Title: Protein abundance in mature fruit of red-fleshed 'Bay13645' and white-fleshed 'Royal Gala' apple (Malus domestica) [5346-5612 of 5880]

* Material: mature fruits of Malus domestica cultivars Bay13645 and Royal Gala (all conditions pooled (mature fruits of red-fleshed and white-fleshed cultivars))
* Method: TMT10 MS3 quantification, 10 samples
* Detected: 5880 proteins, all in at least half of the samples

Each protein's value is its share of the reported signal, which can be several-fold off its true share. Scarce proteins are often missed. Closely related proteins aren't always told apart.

rank,gene_name,protein_id,protein,abundance (ppm),detected_in
5346,DVH24_007589,A0A498HN39,Uncharacterized protein,2.6,10/10
5347,DVH24_020824,A0A498JEL1,Malic enzyme,2.6,10/10
5348,DVH24_022531,A0A498KLL7,Uncharacterized protein,2.6,10/10
5349,DVH24_008096,A0A498JKL4,PLAC8 family protein,2.6,10/10
5350,DVH24_003832,A0A498K4J8,NAD(P)-binding domain-containing protein,2.6,10/10
5351,DVH24_036633,A0A498IJZ0,DUF1995 domain-containing protein,2.6,10/10
5352,DVH24_010436,A0A498JY68,Pectate lyase,2.6,10/10
5353,DVH24_035724,A0A498JPT0,Uncharacterized protein,2.6,10/10
5354,DVH24_030076,A0A498I0C7,nicotinate phosphoribosyltransferase,2.5,10/10
5355,DVH24_013061,A0A498HV45,Enoyl reductase (ER) domain-containing protein,2.5,10/10
5356,DVH24_033111,A0A498JBJ8,Protein kinase domain-containing protein,2.5,10/10
5357,DVH24_014494,A0A498KJM0,Elongator complex protein 4,2.5,10/10
5358,DVH24_037780,A0A498K4J1,Enoyl reductase (ER) domain-containing protein,2.5,8/10
5359,DVH24_009095,A0A498JTT7,Geranylgeranyl transferase type-2 subunit beta,2.5,10/10
5360,DVH24_021787,A0A498IWM2,UBC core domain-containing protein,2.5,9/10
5361,DVH24_024807,A0A498JMR8,beta-carotene 3-hydroxylase,2.5,10/10
5362,DVH24_039496,A0A498I1N2,Micro-fibrillar-associated protein 1 C-terminal domain-containing protein,2.5,10/10
5363,DVH24_019298,A0A498I001,RRM domain-containing protein,2.5,10/10
5364,DVH24_023971,A0A498JHJ4,Carboxypeptidase,2.5,10/10
5365,DVH24_011503,A0A498JTJ0,Uncharacterized protein,2.5,8/10
5366,DVH24_013990,A0A498KM17,VASt domain-containing protein,2.5,10/10
5367,DVH24_042447,A0A498IZ73,Carbohydrate kinase FGGY N-terminal domain-containing protein,2.5,10/10
5368,DVH24_005233,A0A498IEA7,"7,8-dihydroneopterin aldolase",2.5,10/10
5369,DVH24_012666,A0A498HSM6,RING-type E3 ubiquitin transferase,2.5,10/10
5370,DVH24_033728,A0A498HN87,Sieve element occlusion N-terminal domain-containing protein,2.5,10/10
5371,rpl32,A0A223A9U6,Large ribosomal subunit protein bL32c,2.5,10/10
5372,DVH24_002942,A0A498K972,Chalcone-flavonone isomerase family protein,2.5,10/10
5373,DVH24_026102,A0A498KHU2,SNARE-complex protein Syntaxin-18 N-terminal domain-containing protein,2.5,10/10
5374,DVH24_042542,A0A498JAN1,PORR domain-containing protein,2.5,10/10
5375,DVH24_009838,A0A498KK07,Erythronate-4-phosphate dehydrogenase family protein,2.5,10/10
5376,DVH24_006346,A0A498K9Y4,SUN domain-containing protein,2.5,10/10
5377,DVH24_025666,A0A498KDT9,Cytochrome P450 77A3,2.5,10/10
5378,DVH24_012862,A0A498HNQ6,Sugar transporter,2.5,10/10
5379,DVH24_004114,A0A498KD96,Uncharacterized protein,2.5,10/10
5380,DVH24_016315,A0A498HX65,MACPF domain-containing protein,2.5,10/10
5381,DVH24_012936,A0A498HTF5,RNase H type-1 domain-containing protein,2.4,10/10
5382,DVH24_023614,A0A498I2F3,Cytochrome P450,2.4,10/10
5383,DVH24_022139,A0A498IUC3,RING-type domain-containing protein,2.4,10/10
5384,DVH24_021657,A0A498JXD0,Caffeoyl-CoA O-methyltransferase,2.4,10/10
5385,DVH24_042228,A0A498J0T2,Leucine-rich repeat-containing N-terminal plant-type domain-containing protein,2.4,10/10
5386,DVH24_012125,A0A498HTI2,Uncharacterized protein,2.4,10/10
5387,DVH24_041395,A0A498I903,Uncharacterized protein,2.4,10/10
5388,DVH24_021890,A0A498IWH6,Protein kinase domain-containing protein,2.4,10/10
5389,DVH24_039782,A0A498I8F7,Conserved oligomeric Golgi complex subunit 2,2.4,10/10
5390,DVH24_025851,A0A498KLS7,MI domain-containing protein,2.4,10/10
5391,DVH24_036734,A0A498IMD6,Kinesin motor domain-containing protein,2.4,10/10
5392,DVH24_031461,A0A498HCD2,AUGMIN subunit 4,2.4,10/10
5393,DVH24_000896,A0A498K5Q7,Protein kinase domain-containing protein,2.4,10/10
5394,DVH24_032619,A0A498J8R7,Fe2OG dioxygenase domain-containing protein,2.4,10/10
5395,DVH24_019544,A0A498HZ65,Target of rapamycin complex subunit LST8,2.4,10/10
5396,DVH24_041010,A0A498IF52,FAD-binding domain-containing protein,2.4,10/10
5397,DVH24_002641,A0A498KAL8,RRM domain-containing protein,2.4,10/10
5398,DVH24_031770,A0A498J6J4,Phospholipid-transporting ATPase,2.4,10/10
5399,DVH24_038816,A0A498KG22,Beta-galactosidase,2.4,10/10
5400,DVH24_008635,A0A498JM38,Rhodanese domain-containing protein,2.4,10/10
5401,DVH24_036599,A0A498IFB0,Histone H2A,2.4,10/10
5402,DVH24_008621,A0A498JSA2,DUF4110 domain-containing protein,2.4,10/10
5403,DVH24_040968,A0A498IE31,CAAX prenyl protease 2/Lysostaphin resistance protein A-like domain-containing protein,2.4,10/10
5404,DVH24_005804,A0A498IQ15,Carboxypeptidase,2.4,10/10
5405,DVH24_035778,A0A498JNI8,Uncharacterized protein,2.3,10/10
5406,DVH24_028791,A0A498J1F7,Pre-mRNA-splicing factor SLU7,2.3,10/10
5407,DVH24_028937,A0A498HRZ7,Glycosyltransferase,2.3,10/10
5408,DVH24_016938,A0A498IUI8,leucine--tRNA ligase,2.3,10/10
5409,DVH24_004756,A0A498IFC2,RNA helicase,2.3,10/10
5410,DVH24_011025,A0A498JTD0,phenylalanine--tRNA ligase,2.3,10/10
5411,DVH24_035449,A0A498J7C2,Sucrose synthase,2.3,10/10
5412,DVH24_015891,A0A498JIK0,GRF-type domain-containing protein,2.3,10/10
5413,DVH24_019042,A0A498I1N3,FAM50A/XAP5 C-terminal domain-containing protein,2.3,10/10
5414,DVH24_009859,A0A498KJC7,Soyasaponin III rhamnosyltransferase,2.3,10/10
5415,DVH24_020138,A0A498J8H1,Uncharacterized protein,2.3,10/10
5416,DVH24_018399,A0A498KG43,GRIP domain-containing protein,2.3,10/10
5417,DVH24_007823,A0A498JRD0,Btz domain-containing protein,2.3,10/10
5418,DVH24_010591,A0A498JT88,RING-type E3 ubiquitin transferase,2.3,10/10
5419,DVH24_025831,A0A498KLQ7,Acyl carrier protein,2.3,10/10
5420,DVH24_010006,A0A498JWV8,J domain-containing protein,2.3,10/10
5421,DVH24_017516,A0A498IYB2,Uncharacterized protein,2.3,10/10
5422,DVH24_040817,A0A498I941,Bet v I/Major latex protein domain-containing protein,2.3,8/10
5423,DVH24_042614,A0A498I1P7,Uncharacterized protein,2.3,10/10
5424,DVH24_027214,A0A498IQA0,Peroxisomal ATPase PEX6,2.3,10/10
5425,DVH24_028020,A0A498HFP3,FAS1 domain-containing protein,2.3,10/10
5426,DVH24_019703,A0A498I412,RNA polymerase subunit H/Rpb5 C-terminal domain-containing protein,2.3,10/10
5427,DVH24_026181,A0A498KMY3,amino-acid N-acetyltransferase,2.3,10/10
5428,DVH24_026233,A0A498KI26,FRIGIDA-like protein,2.3,10/10
5429,DVH24_006822,A0A498J855,Multifunctional fusion protein,2.3,10/10
5430,DVH24_018697,A0A498HN74,Uncharacterized protein,2.3,10/10
5431,DVH24_012585,A0A498HUR1,BZIP domain-containing protein,2.2,10/10
5432,DVH24_041798,A0A498IP27,Ycf54-like protein,2.2,10/10
5433,DVH24_006920,A0A498J835,Aldehyde dehydrogenase,2.2,10/10
5434,DVH24_004584,A0A498IBT2,DUF4005 domain-containing protein,2.2,10/10
5435,DVH24_021804,A0A498IZ07,Uncharacterized protein,2.2,10/10
5436,DVH24_007142,A0A498HEI6,DUF4005 domain-containing protein,2.2,10/10
5437,DVH24_007571,A0A498HLB6,Protein kinase domain-containing protein,2.2,10/10
5438,DVH24_014730,A0A498K1B0,Protein kinase domain-containing protein,2.2,10/10
5439,DVH24_026898,A0A498ILB0,Uncharacterized protein,2.2,10/10
5440,DVH24_042386,A0A498J0Z2,Glucose-1-phosphate adenylyltransferase,2.2,10/10
5441,DVH24_004317,A0A498KCX6,MSP domain-containing protein,2.2,10/10
5442,DVH24_000155,A0A498IZS3,RanBD1 domain-containing protein,2.2,10/10
5443,DVH24_041683,A0A498IRX9,ALOG domain-containing protein,2.2,10/10
5444,DVH24_027310,A0A498ISH6,ABC-type xenobiotic transporter,2.2,10/10
5445,DVH24_020093,A0A498J6E5,GDSL esterase/lipase EXL3,2.2,10/10
5446,DVH24_001747,A0A498I5Q7,acylaminoacyl-peptidase,2.2,10/10
5447,DVH24_022602,A0A498KL54,Protein kinase domain-containing protein,2.2,9/10
5448,DVH24_010500,A0A498JSK1,Exostosin GT47 domain-containing protein,2.2,10/10
5449,DVH24_033191,A0A498JBT0,Membralin,2.2,10/10
5450,DVH24_039342,A0A498I3I6,inositol-3-phosphate synthase,2.2,10/10
5451,DVH24_005710,A0A498IN44,tRNA-binding domain-containing protein,2.2,10/10
5452,DVH24_020643,A0A498J827,PUM-HD domain-containing protein,2.2,10/10
5453,DVH24_032760,A0A498IMA1,Malectin-like domain-containing protein,2.2,10/10
5454,DVH24_017767,A0A498KIZ8,"glucan endo-1,3-beta-D-glucosidase",2.2,10/10
5455,DVH24_024579,A0A498JIT4,Luc7-like protein 3,2.2,8/10
5456,psbH,A0A223A9T7,Photosystem II reaction center protein H,2.2,9/10
5457,DVH24_004199,A0A498K8F1,TOG domain-containing protein,2.2,9/10
5458,DVH24_030656,A0A498HH68,Paladin,2.2,10/10
5459,DVH24_010367,A0A498JX29,FHA domain-containing protein,2.1,10/10
5460,DVH24_038971,A0A498KBG8,Magnesium transporter,2.1,10/10
5461,DVH24_020950,A0A498JAX5,peptidyl-tRNA hydrolase,2.1,10/10
5462,DVH24_038274,A0A498K706,K Homology domain-containing protein,2.1,10/10
5463,DVH24_010011,A0A498JRL6,J domain-containing protein,2.1,10/10
5464,DVH24_016429,A0A498HVS0,Patatin,2.1,10/10
5465,DVH24_020238,A0A498J8R5,Phospholipid/glycerol acyltransferase domain-containing protein,2.1,10/10
5466,DVH24_042293,A0A498J2L0,NAD(P)H dehydrogenase (quinone),2.1,10/10
5467,DVH24_021819,A0A498ITC6,Tr-type G domain-containing protein,2.1,10/10
5468,DVH24_016371,A0A498HS04,Conserved oligomeric Golgi complex subunit 1,2.1,10/10
5469,DVH24_035342,A0A498J4P2,Uncharacterized protein,2.1,10/10
5470,DVH24_004420,A0A498IAQ4,Uncharacterized protein,2.1,10/10
5471,DVH24_021988,A0A498IWM7,CTP synthase,2.1,10/10
5472,DVH24_036911,A0A498IHD2,C3H1-type domain-containing protein,2.1,10/10
5473,DVH24_027210,A0A498IS76,NPH3 domain-containing protein,2.1,10/10
5474,DVH24_001040,A0A498K044,"Electron transfer flavoprotein-ubiquinone oxidoreductase, mitochondrial",2.1,10/10
5475,DVH24_003296,A0A498IGS1,peptidylprolyl isomerase,2.1,10/10
5476,DVH24_017598,A0A498KDW0,Uncharacterized protein,2.1,10/10
5477,DVH24_031196,A0A498HIU0,Plasma membrane ATPase,2.1,10/10
5478,DVH24_012127,A0A498HU83,BZIP domain-containing protein,2.1,10/10
5479,DVH24_036853,A0A498IKK4,Thiaminase-2/PQQC domain-containing protein,2.1,10/10
5480,DVH24_010537,A0A498JXK0,Alpha/beta hydrolase fold-3 domain-containing protein,2.1,10/10
5481,DVH24_037683,A0A498IXI2,Polyadenylate-binding protein,2.1,9/10
5482,DVH24_024802,A0A498JHE6,PPPDE domain-containing protein,2.1,10/10
5483,KS,U5YN00,Ent-kaurene synthase,2.1,10/10
5484,DVH24_034802,A0A498IIS6,Trafficking protein particle complex subunit 8,2.1,10/10
5485,DVH24_032631,A0A498J7W5,Reticulon-like protein,2.1,10/10
5486,DVH24_022777,A0A498KUI5,Ubiquinol-cytochrome c chaperone domain-containing protein,2.1,10/10
5487,DVH24_002122,A0A498I8U1,Rab-GAP TBC domain-containing protein,2,10/10
5488,DVH24_028070,A0A498HFT9,RRM domain-containing protein,2,10/10
5489,DVH24_013160,A0A498IP68,MIF4G domain-containing protein,2,10/10
5490,DVH24_023520,A0A498I0V9,Pre-mRNA-splicing factor SPF27 homolog,2,10/10
5491,DVH24_028133,A0A498H987,BAH domain-containing protein,2,10/10
5492,DVH24_008842,A0A498JKS8,DUF4005 domain-containing protein,2,9/10
5493,DVH24_003361,A0A498INR0,NADH dehydrogenase [ubiquinone] 1 alpha subcomplex subunit 12,2,10/10
5494,DVH24_032439,A0A498J887,Polygalacturonase,2,9/10
5495,DVH24_032207,A0A498J302,glutamate formimidoyltransferase,2,10/10
5496,DVH24_009643,A0A498JUE0,SSD domain-containing protein,2,10/10
5497,ycf3,A0A7U3HYJ3,Photosystem I assembly protein Ycf3,2,10/10
5498,DVH24_015719,A0A498HNV9,Methyltransferase,2,10/10
5499,DVH24_025146,A0A498HQ02,Uncharacterized protein,2,10/10
5500,DVH24_022211,A0A498IU63,G-patch domain-containing protein,2,8/10
5501,DVH24_010557,A0A498JXM3,RRM domain-containing protein,2,10/10
5502,DVH24_030285,A0A498K4Q5,Acyl carrier protein,2,10/10
5503,DVH24_042323,A0A498J2N5,Major facilitator superfamily (MFS) profile domain-containing protein,2,10/10
5504,FLO-8,A0A2L0EH55,Phosphoinositide phosphatase protein,2,10/10
5505,DVH24_034906,A0A498IH72,Condensation domain-containing protein,2,8/10
5506,DVH24_010562,A0A498JTG9,Phospholipid--sterol O-acyltransferase,2,10/10
5507,DVH24_014346,A0A498IV48,Phosphoglycolate phosphatase,2,10/10
5508,DVH24_033023,A0A498INL3,Thioesterase domain-containing protein,2,10/10
5509,DVH24_027969,A0A498HD82,Uncharacterized protein,2,10/10
5510,DVH24_029053,A0A498HWI6,Uncharacterized protein,2,10/10
5511,DVH24_020324,A0A498JD36,Ferrochelatase,2,10/10
5512,DVH24_015201,A0A498K8Y1,AB hydrolase-1 domain-containing protein,2,10/10
5513,DVH24_022277,A0A498KT23,N-alpha-acetyltransferase 60,2,10/10
5514,DVH24_021663,A0A498K3L8,RING-type E3 ubiquitin transferase,2,10/10
5515,DVH24_011343,A0A498JT52,RimM N-terminal domain-containing protein,2,10/10
5516,DVH24_032444,A0A498J5Z7,RRM domain-containing protein,2,10/10
5517,DVH24_000509,A0A498J062,SAC domain-containing protein,2,10/10
5518,DVH24_025585,A0A498HP60,procollagen-proline 4-dioxygenase,2,10/10
5519,DVH24_038132,A0A498K8V3,Receptor-like serine/threonine-protein kinase,2,10/10
5520,DVH24_027179,A0A498IM55,SCD domain-containing protein,2,10/10
5521,DVH24_000113,A0A498J2C4,"glucan endo-1,3-beta-D-glucosidase",1.9,7/10
5522,DVH24_006082,A0A498J470,RNA helicase,1.9,10/10
5523,DVH24_000051,A0A498J391,Ribosomal protein L30 ferredoxin-like fold domain-containing protein,1.9,10/10
5524,DVH24_037484,A0A498HG58,EF-hand domain-containing protein,1.9,10/10
5525,DVH24_039807,A0A498I2R3,Salutaridinol 7-O-acetyltransferase,1.9,10/10
5526,DVH24_031671,A0A498J4Z7,C2H2-type domain-containing protein,1.9,10/10
5527,DVH24_031021,A0A498HB45,EF-hand domain-containing protein,1.9,10/10
5528,DVH24_029589,A0A498HTH3,2-oxoglutarate-dependent dioxygenase DAO,1.9,10/10
5529,DVH24_022504,A0A498KJH9,Pectate lyase superfamily protein domain-containing protein,1.9,10/10
5530,DVH24_007692,A0A498HG50,ADP-ribosylation factor GTPase-activating protein AGD4-like,1.9,10/10
5531,DVH24_040151,A0A498ITY1,L-ascorbate oxidase,1.9,10/10
5532,DVH24_025172,A0A498HR92,Carboxypeptidase,1.9,10/10
5533,DVH24_008643,A0A498JQJ7,Uncharacterized protein,1.9,10/10
5534,DVH24_024269,A0A498JI29,C2 domain-containing protein,1.9,10/10
5535,DVH24_011044,A0A498JRZ9,Peroxisomal ATPase PEX1,1.9,10/10
5536,DVH24_040933,A0A498I8M6,Uncharacterized protein,1.9,10/10
5537,DVH24_027213,A0A498IQ27,Prokaryotic-type class I peptide chain release factors domain-containing protein,1.9,10/10
5538,DVH24_030023,A0A498HZ88,Protein kinase domain-containing protein,1.9,10/10
5539,DVH24_024770,A0A498JJ41,Cleavage and polyadenylation specificity factor subunit 2,1.9,10/10
5540,DVH24_037954,A0A498JYT6,DNA polymerase V,1.9,10/10
5541,DVH24_005260,A0A498KJ43,Anion-transporting ATPase-like domain-containing protein,1.8,10/10
5542,DVH24_008405,A0A498JLG0,Clp R domain-containing protein,1.8,10/10
5543,DVH24_012716,A0A498HSS5,Endoglucanase,1.8,10/10
5544,DVH24_034731,A0A498J307,non-specific serine/threonine protein kinase,1.8,9/10
5545,DVH24_009498,A0A498IU71,F-box domain-containing protein,1.8,10/10
5546,DVH24_027070,A0A498IRS9,Uncharacterized protein,1.8,10/10
5547,DVH24_035031,A0A498IEH2,Uncharacterized protein,1.8,10/10
5548,DVH24_040379,A0A498IAH9,Repressor of RNA polymerase III transcription,1.8,10/10
5549,DVH24_001886,A0A498I3K3,Long-chain-alcohol oxidase,1.8,10/10
5550,DVH24_005572,A0A498IJI2,J domain-containing protein,1.8,10/10
5551,DVH24_036692,A0A498ILM0,DCD domain-containing protein,1.8,10/10
5552,DVH24_019466,A0A498HY73,ENT domain-containing protein,1.8,10/10
5553,DVH24_028654,A0A498IYD8,Pectate lyase,1.8,10/10
5554,DVH24_020373,A0A498J778,Peptidase A1 domain-containing protein,1.8,9/10
5555,DVH24_036345,A0A498IIL2,GOST seven transmembrane domain-containing protein,1.7,10/10
5556,DVH24_033565,A0A498JA42,TPX2 central domain-containing protein,1.7,10/10
5557,DVH24_039383,A0A498I000,FeS cluster biogenesis domain-containing protein,1.7,10/10
5558,DVH24_029514,A0A498I0Z5,Cupin type-1 domain-containing protein,1.7,8/10
5559,DVH24_041794,A0A498INT9,Uncharacterized protein,1.7,10/10
5560,DVH24_013423,A0A498HMP8,"alpha-1,2-Mannosidase",1.7,10/10
5561,DVH24_011830,A0A498JWE6,C2 domain-containing protein,1.7,10/10
5562,DVH24_013631,A0A498JDW4,5-nucleotidase,1.7,9/10
5563,DVH24_039962,A0A498I8X6,Ubiquitin carboxyl-terminal hydrolase,1.7,10/10
5564,DVH24_026011,A0A498KM97,2-phosphotransferase,1.7,10/10
5565,DVH24_017118,A0A498IV04,MSP domain-containing protein,1.7,10/10
5566,DVH24_040484,A0A498IBF5,BRO1 domain-containing protein,1.7,10/10
5567,DVH24_030443,A0A498K2I0,WHY domain class transcription factor,1.7,10/10
5568,DVH24_032626,A0A498J3C8,Amine oxidase domain-containing protein,1.7,10/10
5569,DVH24_011272,A0A498JVH1,K Homology domain-containing protein,1.7,10/10
5570,DVH24_007045,A0A498HFJ6,NHL repeat-containing protein,1.7,10/10
5571,DVH24_027747,A0A498H9V6,Uncharacterized protein,1.7,10/10
5572,DVH24_021176,A0A498JEB1,DSP-PTPase phosphatase fused to NAD+ Kinase domain-containing protein,1.7,10/10
5573,DVH24_040413,A0A498I752,PB1 domain-containing protein,1.7,10/10
5574,DVH24_025349,A0A498HK02,GPN-loop GTPase 1,1.7,10/10
5575,DVH24_007085,A0A498HFP1,Helicase ATP-binding domain-containing protein,1.7,10/10
5576,DVH24_027102,A0A498ISE4,G domain-containing protein,1.7,10/10
5577,DVH24_003452,A0A498ILB4,Rab-GAP TBC domain-containing protein,1.7,10/10
5578,DVH24_025063,A0A498JHP3,RRM domain-containing protein,1.7,10/10
5579,DVH24_003599,A0A498INP1,NADPH-protochlorophyllide oxidoreductase,1.7,10/10
5580,DVH24_039646,A0A498I6H0,Sm domain-containing protein,1.7,10/10
5581,DVH24_017240,A0A498IVG4,Rapid ALkalinization Factor,1.7,10/10
5582,DVH24_007437,A0A498HLY7,cysteine--tRNA ligase,1.7,10/10
5583,DVH24_026981,A0A498IQ42,Fe2OG dioxygenase domain-containing protein,1.7,10/10
5584,DVH24_029152,A0A498HZ49,Nuclear pore complex protein NUP1,1.7,9/10
5585,DVH24_002628,A0A498K316,Uncharacterized protein,1.6,10/10
5586,DVH24_022718,A0A498KQ49,Pectinesterase inhibitor domain-containing protein,1.6,10/10
5587,DVH24_031623,A0A498J268,Uridine kinase,1.6,10/10
5588,DVH24_021977,A0A498IX66,Peptidase A1 domain-containing protein,1.6,10/10
5589,DVH24_018095,A0A498KL37,cytidine deaminase,1.6,10/10
5590,DVH24_039576,A0A498I697,ribonuclease III,1.6,10/10
5591,DVH24_009274,A0A498IKU8,TOG domain-containing protein,1.6,10/10
5592,HD6,D9ZJ21,HD domain class transcription factor,1.6,10/10
5593,DVH24_002199,A0A498IAV2,AP2/ERF domain-containing protein,1.6,10/10
5594,DVH24_033119,A0A498JEI2,Amine oxidase domain-containing protein,1.6,10/10
5595,DVH24_026595,A0A498K818,Glycosyltransferase subfamily 4-like N-terminal domain-containing protein,1.6,10/10
5596,DVH24_018295,A0A498KLN7,Pectinesterase,1.6,10/10
5597,DVH24_033840,A0A498HQT1,"Chlorophyll a-b binding protein, chloroplastic",1.6,9/10
5598,DVH24_039236,A0A498I0Z1,GTP cyclohydrolase II domain-containing protein,1.6,10/10
5599,DVH24_023801,A0A498I6F4,AB hydrolase-1 domain-containing protein,1.6,10/10
5600,ndhH,A0A223A9W5,NADH-quinone oxidoreductase subunit D,1.6,10/10
5601,DVH24_026544,A0A498HU03,Thioredoxin domain-containing protein,1.6,10/10
5602,DVH24_033966,A0A498KMH7,TFIIS N-terminal domain-containing protein,1.6,10/10
5603,DVH24_021710,A0A498JVJ5,UNC-50 family protein,1.6,10/10
5604,DVH24_017079,A0A498IRQ3,FYVE-type domain-containing protein,1.6,10/10
5605,DVH24_026316,A0A498KFQ0,Uncharacterized protein,1.6,10/10
5606,DVH24_034540,A0A498IWS2,Beta-galactosidase,1.6,10/10
5607,DVH24_032876,A0A498IRR5,(R)-mandelonitrile lyase,1.6,10/10
5608,DVH24_031625,A0A498J121,Uncharacterized protein,1.6,8/10
5609,DVH24_004291,A0A498K5V7,Uncharacterized protein,1.6,10/10
5610,DVH24_013797,A0A498JIT3,Protein kinase domain-containing protein,1.5,10/10
5611,DVH24_012401,A0A498HTA8,DDHD domain-containing protein,1.5,10/10
5612,DVH24_036128,A0A498IID2,Sodium/calcium exchanger membrane region domain-containing protein,1.5,10/10